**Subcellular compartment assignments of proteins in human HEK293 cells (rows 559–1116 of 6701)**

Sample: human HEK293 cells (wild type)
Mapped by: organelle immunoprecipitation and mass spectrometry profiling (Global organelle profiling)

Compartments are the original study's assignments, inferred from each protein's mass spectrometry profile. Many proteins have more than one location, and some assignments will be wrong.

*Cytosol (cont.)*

| Gene | Note |
| --- | --- |
| CAPG |  |
| CAPN1 |  |
| CAPN15 |  |
| CAPN7 | annotated in UniProt as nucleus |
| CAPNS1 |  |
| CARD8 |  |
| CARHSP1 |  |
| CARM1 |  |
| CARNMT1 |  |
| CARS1 |  |
| CASC5 |  |
| CASP10 |  |
| CASP2 |  |
| CASP3 |  |
| CASP6 |  |
| CASP7 |  |
| CASP8 |  |
| CASP9 |  |
| CAST |  |
| CASTOR2 |  |
| CBL |  |
| CBR3 |  |
| CBS |  |
| CC2D1B |  |
| CCDC102A |  |
| CCDC117 |  |
| CCDC32 | annotated in UniProt as membrane and coated pit |
| CCDC6 |  |
| CCDC82 |  |
| CCDC91 | annotated in UniProt as membrane and Golgi |
| CCNL1 | annotated in UniProt as nucleus and nucleoplasm |
| CCNL2 | annotated in UniProt as nucleus and nucleoplasm |
| CCS |  |
| CDC34 |  |
| CDC37 |  |
| CDC37L1 |  |
| CDC45 | annotated in UniProt as nucleus and chromosome |
| CDIN1 |  |
| CDK11A |  |
| CDK18 |  |
| CDK4 |  |
| CDK5 |  |
| CDK6 |  |
| CDKN2A |  |
| CDKN2C |  |
| CFAP36 |  |
| CFAP418 |  |
| CFDP1 | annotated in UniProt as chromosome and centromere |
| CHAC2 |  |
| CHEK2 | annotated in UniProt as nucleus and pml body |
| CHKA |  |
| CHMP1A |  |
| CHMP3 |  |
| CHMP4A |  |
| CHMP5 |  |
| CHMP7 |  |
| CHN1 |  |
| CHORDC1 |  |
| CHUK |  |
| CHURC1 |  |
| CHURC1-FNTB |  |
| CIAO1 |  |
| CIAO2A |  |
| CIAO2B |  |
| CIAO3 |  |
| CIAPIN1 |  |
| CINP | annotated in UniProt as nucleus |
| CIP2A |  |
| CKB |  |
| CKM |  |
| CKS1B |  |
| CKS2 |  |
| CLIC1 |  |
| CLIC6 |  |
| CLIP1 |  |
| CLNS1A |  |
| CLSPN | annotated in UniProt as nucleus |
| CMBL |  |
| CMIP |  |
| CMPK1 |  |
| CMTR1 | annotated in UniProt as nucleus |
| CNDP2 |  |
| CNRIP1 |  |
| COMMD3 |  |
| COPRS | annotated in UniProt as nucleus |
| COPS2 |  |
| COPS3 |  |
| COPS4 |  |
| COPS5 |  |
| COPS6 |  |
| COPS7A |  |
| COPS7B |  |
| COPS8 |  |
| COPS9 |  |
| CORO7 |  |
| COTL1 |  |
| CPLANE1 | annotated in UniProt as membrane and cell projection |
| CPNE1 |  |
| CPNE2 |  |
| CPNE3 |  |
| CPPED1 |  |
| CPTP |  |
| CRABP2 |  |
| CRADD |  |
| CRCP | annotated in UniProt as nucleus and cell membrane |
| CRK |  |
| CRKL |  |
| CRMP1 |  |
| CRY1 |  |
| CRY2 |  |
| CRYBG3 |  |
| CRYGD |  |
| CSAD |  |
| CSE1L |  |
| CSK |  |
| CSNK2A1/CSNK2A3 | annotated in UniProt as nucleus |
| CSNK2A2 |  |
| CSNK2B | annotated in UniProt as nucleus |
| CSTB |  |
| CSTPP1 |  |
| CTC1 | annotated in UniProt as nucleus and chromosome |
| CTDP1 |  |
| CTH |  |
| CTIF |  |
| CTNNBIP1 |  |
| CTPS1 |  |
| CTPS2 |  |
| CTU1 |  |
| CTU2 |  |
| CUEDC1 |  |
| CUEDC2 |  |
| CUL4B |  |
| CUL5 | annotated in UniProt as nucleus |
| CUL9 |  |
| CXorf38 |  |
| CYB5R4 | annotated in UniProt as endoplasmic reticulum |
| CYLD |  |
| CYREN |  |
| CYRIB | annotated in UniProt as membrane and mitochondrion |
| CZIB |  |
| DALRD3 |  |
| DAP |  |
| DBI | annotated in UniProt as endoplasmic reticulum and Golgi |
| DBNDD1 |  |
| DCAF1 |  |
| DCAF10 |  |
| DCAF11 |  |
| DCAF15 |  |
| DCAF16 | annotated in UniProt as nucleus |
| DCAF5 |  |
| DCAF6 | annotated in UniProt as nucleus |
| DCK | annotated in UniProt as nucleus |
| DCPS |  |
| DCTD |  |
| DCTN3 |  |
| DCTN5 |  |
| DCTPP1 |  |
| DDA1 |  |
| DDAH1 |  |
| DDHD1 |  |
| DDT/DDTL |  |
| DDX11 |  |
| DDX11L8 | annotated in UniProt as nucleus and nucleolus |
| DDX19B |  |
| DERA |  |
| DESI1 |  |
| DFFA |  |
| DFFB |  |
| DGKH |  |
| DGKZ |  |
| DHPS |  |
| DHRS11 | annotated in UniProt as secreted |
| DHX38 | annotated in UniProt as nucleus |
| DIAPH1 |  |
| DIAPH2 |  |
| DIP2A | annotated in UniProt as cell membrane and mitochondrion |
| DIS3 |  |
| DIS3L |  |
| DIS3L2 |  |
| DKFZp586J0119 |  |
| DKFZp761I2124 |  |
| DNA2 | annotated in UniProt as nucleus and mitochondrion |
| DNAAF2 |  |
| DNAAF5 |  |
| DNAJB1 |  |
| DNAJB4 |  |
| DNAJC12 |  |
| DNAJC24 |  |
| DNAJC7 |  |
| DNAL1 |  |
| DNM1L |  |
| DNPEP |  |
| DNPH1 |  |
| DOHH |  |
| DOK1 |  |
| DOP1B | annotated in UniProt as early endosome membrane and Golgi |
| DPCD |  |
| DPH1 |  |
| DPH2 |  |
| DPH3 |  |
| DPH5 |  |
| DPH6 |  |
| DPH7 |  |
| DPP3 |  |
| DPP9 |  |
| DPYSL2 |  |
| DPYSL4 |  |
| DPYSL5 |  |
| DRIP4 |  |
| DTWD1 | annotated in UniProt as nucleus |
| DTWD2 |  |
| DUS1L |  |
| DUS2 |  |
| DUS3L |  |
| DUSP3 |  |
| DUSP9 |  |
| DUT |  |
| DVL1 |  |
| DVL2 |  |
| EAPP |  |
| ECD |  |
| EDARADD |  |
| EEF1AKMT1 |  |
| EEF1AKMT2 |  |
| EEF1D |  |
| EEF2 |  |
| EEF2K |  |
| EEF2KMT |  |
| EFL1 |  |
| EHBP1 |  |
| EIF1AD | annotated in UniProt as nucleus |
| EIF2AK1 |  |
| EIF4E3 |  |
| EIF4EBP1 |  |
| EIF4EBP2 |  |
| EIF5A2 |  |
| ELMO2 |  |
| ELP1 |  |
| ELP2 |  |
| ELP3 |  |
| ELP4 |  |
| ELP5 |  |
| ELP6 |  |
| EML2 |  |
| EML4 |  |
| ENO1 |  |
| ENO2 |  |
| ENOPH1 |  |
| ENOSF1 | annotated in UniProt as mitochondrion |
| ENSA |  |
| EPPK1 |  |
| EPRS1 |  |
| ERCC8 | annotated in UniProt as nucleus and chromosome |
| ERVK3-1 |  |
| ESD |  |
| ESPL1 |  |
| ESPNL |  |
| EVI5 |  |
| EVI5L |  |
| EXOC6 |  |
| EYA3 |  |
| FAAP100 | annotated in UniProt as nucleus |
| FABP5 |  |
| FADD |  |
| FAH |  |
| FAIM |  |
| FAM107B |  |
| FAM114A1 |  |
| FAM118A | annotated in UniProt as membrane |
| FAM118B | annotated in UniProt as nucleus and cajal body |
| FAM135A |  |
| FAM161A |  |
| FAM169A | annotated in UniProt as nucleus |
| FAM199X |  |
| FAM53C |  |
| FAM83H |  |
| FANCA |  |
| FANCB | annotated in UniProt as nucleus |
| FANCE | annotated in UniProt as nucleus |
| FANCG |  |
| FANCL |  |
| FASN |  |
| FBLIM1 |  |
| FBXL12 |  |
| FBXL15 |  |
| FBXL3 |  |
| FBXL8 |  |
| FBXO22 |  |
| FBXO3 | annotated in UniProt as nucleus |
| FBXO42 |  |
| FBXO44 |  |
| FBXO46 |  |
| FBXO7 |  |
| FBXO9 |  |
| FBXW2 |  |
| FBXW4 |  |
| FBXW8 |  |
| FBXW9 |  |
| FCSK |  |
| FEM1C |  |
| FEZ2 |  |
| FHIP1B |  |
| FHIP2B |  |
| FHIT |  |
| FHL3 |  |
| FHOD1 |  |
| FIRRM |  |
| FKBP1A |  |
| FKBP1B |  |
| FKBP4 |  |
| FKBP5 |  |
| FKBPL |  |
| FLCN |  |
| FN3KRP |  |
| FNBP1 |  |
| FNTA |  |
| FNTB |  |
| FPGT |  |
| FSCN1 |  |
| FTO |  |
| FUOM |  |
| G6PD |  |
| GAB1 |  |
| GAB2 |  |
| GALE |  |
| GALK1 |  |
| GALK2 |  |
| GALM |  |
| GALT |  |
| GAMT |  |
| GAPDH |  |
| GAPVD1 |  |
| GAREM1 |  |
| GART |  |
| GBE1 |  |
| GBF1 |  |
| GCA |  |
| GCHFR |  |
| GDPGP1 |  |
| GFPT1 |  |
| GFPT2 |  |
| GFUS |  |
| GGA1 | annotated in UniProt as Golgi and endosome membrane |
| GGACT |  |
| GGCT |  |
| GGPS1 |  |
| GID4 |  |
| GINS1 | annotated in UniProt as nucleus and chromosome |
| GINS2 | annotated in UniProt as nucleus and chromosome |
| GINS3 | annotated in UniProt as nucleus and chromosome |
| GINS4 |  |
| GIPC1 |  |
| GIPC3 |  |
| GLCCI1 |  |
| GLMN |  |
| GLO1 |  |
| GLRX |  |
| GLRX3 |  |
| GLTP |  |
| GLUL |  |
| GMDS |  |
| GMPPA |  |
| GMPPB |  |
| GMPR |  |
| GMPR2 |  |
| GMPS |  |
| GNB1L |  |
| GNB5 | annotated in UniProt as membrane |
| GNE |  |
| GNL1 |  |
| GNPDA1 |  |
| GNPDA2 |  |
| GNPNAT1 | annotated in UniProt as Golgi and endosome membrane |
| GON7 | annotated in UniProt as nucleus |
| GOPC |  |
| GOT1 |  |
| GPALPP1 |  |
| GPATCH11 | annotated in UniProt as chromosome and centromere |
| GPATCH2 | annotated in UniProt as nucleus and nucleolus |
| GPATCH2L |  |
| GPCPD1 |  |
| GPN1 |  |
| GPN2 |  |
| GPN3 |  |
| GPS1 |  |
| GPSM1 |  |
| GPSM2 |  |
| GRIP1 |  |
| GRIPAP1 | annotated in UniProt as early endosome membrane and recycling endosome membrane |
| GSDME |  |
| GSKIP |  |
| GSPT1 |  |
| GSS |  |
| GSTCD |  |
| GSTM2 |  |
| GSTM4 |  |
| GSTO1 |  |
| GSTP1 |  |
| GTF2A1 | annotated in UniProt as nucleus |
| GTF3A | annotated in UniProt as nucleus |
| GYG1 |  |
| GYG2 |  |
| H2AC14/H2AC12/H2AJ/… | annotated in UniProt as nucleus and chromosome |
| HACE1 |  |
| HARS1 |  |
| HAT1 |  |
| HDAC5 |  |
| HDAC8 |  |
| HDDC3 |  |
| HDGF |  |
| HDGFL2 |  |
| HEATR3 |  |
| HEATR5A |  |
| HEBP2 |  |
| HECTD1 |  |
| HECTD3 |  |
| HEL-S-265 |  |
| HEL-S-74 |  |
| HELB |  |
| HEMK2 | annotated in UniProt as nucleus |
| HERC1 |  |
| HERC4 |  |
| HEXIM2 | annotated in UniProt as nucleus |
| HGH1 |  |
| HIF1AN |  |
| HIKESHI |  |
| HINT1 |  |
| HLCS |  |
| HMBS |  |
| HMGCS1 |  |
| HOPX |  |
| HPCAL4 |  |
| HPRT1 |  |
| HPS3 |  |
| HPS5 |  |
| HPS6 |  |
| HRMT1L2 |  |
| HS1BP3 |  |
| HSBP1 | annotated in UniProt as nucleus |
| HSF1 |  |
| HSP90AA1 |  |
| HSP90AA4P |  |
| HSP90AB1 |  |
| HSP90AB2P |  |
| HSPA1B/HSPA1A |  |
| HSPA2 |  |
| HSPA4 |  |
| HSPA4L |  |
| HSPA8 |  |
| HSPB1 |  |
| HSPBAP1 |  |
| HSPBP1 |  |
| HSPH1 |  |
| HUWE1 |  |
| HYI |  |
| HYKK |  |
| IAH1 |  |
| ICA1L |  |
| IDH1 |  |
| IFI35 |  |
| IFIT5 | annotated in UniProt as cell projection and ruffle membrane |
| IFRD1 |  |
| IFRD2 |  |
| IFT140 |  |
| IFT22 | annotated in UniProt as cell projection and cilium |
| IFT25 | annotated in UniProt as cell projection and cilium |
| IFT27 |  |
| IKBKB |  |
| IKBKG |  |
| IL18R1 | annotated in UniProt as membrane |
| ILRUN |  |
| IMPA1 |  |
| IMPACT |  |
| IMPDH1 |  |
| IMPDH2 |  |
| INF2 |  |
| INO80D | annotated in UniProt as nucleus |
| INPP1 |  |
| INPP5B |  |
| INPP5F | annotated in UniProt as membrane and clathrin-coated pit |
| INPPL1 |  |
| IPMK | annotated in UniProt as nucleus |
| IPO11 |  |
| IPO13 |  |
| IPO4 |  |
| IPO7 |  |
| IPO8 |  |
| IPO9 |  |
| IRAK4 |  |
| IREB2 |  |
| IRGQ |  |
| ISYNA1 |  |
| ITPA |  |
| ITPK1 |  |
| ITPKC |  |
| IVNS1ABP |  |
| IWS1 | annotated in UniProt as nucleus |
| JMJD4 |  |
| JMJD6 |  |
| JMJD7 |  |
| JMY |  |
| JPT1 |  |
| JPT2 |  |
| KATNAL1 |  |
| KATNB1 |  |
| KBTBD2 |  |
| KBTBD4 |  |
| KBTBD6 |  |
| KBTBD7 |  |
| KBTBD8 |  |
| KCMF1 |  |
| KCTD12 | annotated in UniProt as presynaptic cell membrane and postsynaptic cell membrane |
| KCTD20 |  |
| KCTD21 |  |
| KCTD9 |  |
| KDM5C | annotated in UniProt as nucleus |
| KDM8 | annotated in UniProt as nucleus and chromosome |
| KEAP1 |  |
| KHK |  |
| KIAA0232 |  |
| KIAA0513 |  |
| KIF11 |  |
| KIF13A |  |
| KIF15 |  |
| KIF17 |  |
| KIF3A |  |
| KIF3B |  |
| KIF5B |  |
| KIFAP3 |  |
| KIFBP |  |
| KLF10 | annotated in UniProt as nucleus |
| KLHDC2 | annotated in UniProt as nucleus |
| KLHDC3 |  |
| KLHL11 |  |
| KLHL18 |  |
| KLHL22 |  |
| KLHL25 |  |
| KLHL26 |  |
| KLHL36 |  |
| KLHL41 |  |
| KLHL42 |  |
| KNL1 |  |
| KNTC1 |  |
| KPNA1 |  |
| KPNA3 |  |
| KPNA4 |  |
| KPNA6 |  |
| KYAT1 |  |
| L3HYPDH |  |
| LARP6 |  |
| LASP1 |  |
| LCMT1 |  |
| LDHA |  |
| LDHB |  |
| LDHC |  |
| LGALS1 |  |
| LGALSL |  |
| LHPP |  |